Protein disulfide-isomerase (P4hb), Mesocricetus auratus [A0A1U7QAU1]

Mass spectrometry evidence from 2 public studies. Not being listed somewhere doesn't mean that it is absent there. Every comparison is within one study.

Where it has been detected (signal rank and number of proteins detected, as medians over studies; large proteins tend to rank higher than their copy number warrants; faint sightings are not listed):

- BHK-21 cells; #27 of 7000 (1 study)
- inferior colliculus; #810 of 5000 (1 study)

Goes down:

- 4 °C cold exposure vs 37 °C, in hamster BHK-21 fibroblast cells: 1.4× (n=4)